## Pseudomonas putida PP_1272 Multidrug efflux MFS membrane fusion protein [Q88NE0]

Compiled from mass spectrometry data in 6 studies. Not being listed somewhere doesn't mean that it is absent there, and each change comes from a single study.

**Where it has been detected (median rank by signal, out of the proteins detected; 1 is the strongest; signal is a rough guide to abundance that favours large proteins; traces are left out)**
cultured cells [no. 1200 of 2200 (5 studies, 1000 to 2500)]

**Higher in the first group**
engineered Pseudomonas putida KT2440 strain grown in M9 minimal medium; p-coumarate added to D-alanine and L-malate vs D-alanine and L-malate alone: quantified only in pCA + ala + mal (n=3)
Pseudomonas putida KT2440 engineered strain 2595; 24 h vs 8 h in deepwell plates: 4.3x (n=3)
Pseudomonas putida KT2440 engineered strain 2595; 48 h vs 8 h in deepwell plates: 4.5x (n=3)
Pseudomonas putida KT2440 engineered strain 2595; 24 h vs 8 h in tubes: quantified only in tube 24 h (n=3)
Pseudomonas putida KT2440 engineered strain 2595; 48 h vs 8 h in tubes: quantified only in tube 48 h (n=3)
Pseudomonas putida KT2440 isoprenol-producing CRISPRi strains; CRISPRi of PP_0813, PP_0814, PP_1769 vs control strain: 4.2x (n=3)
Pseudomonas putida KT2440 cells; 50 uM PQQ vs DMSO, start-phase culture: 1.6x (n=4)

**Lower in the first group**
Pseudomonas putida KT2440 CRISPRi strains engineered for isoprenol production; CRISPRi PP_0368+PP_0528+PP_0812 vs control strain: 7.5x (n=3)
Pseudomonas putida KT2440 CRISPRi strains engineered for isoprenol production; CRISPRi PP_0368+PP_0751+PP_0812+PP_0815 vs control strain: 5x (n=3)
Pseudomonas putida KT2440 CRISPRi strains engineered for isoprenol production; CRISPRi PP_0368+PP_0751+PP_0813 vs control strain: quantified only in control (n=3)
Pseudomonas putida KT2440 CRISPRi strains engineered for isoprenol production; CRISPRi PP_0368+PP_0751+PP_4189 vs control strain: 1.8x (n=3); this study has 12 more such comparisons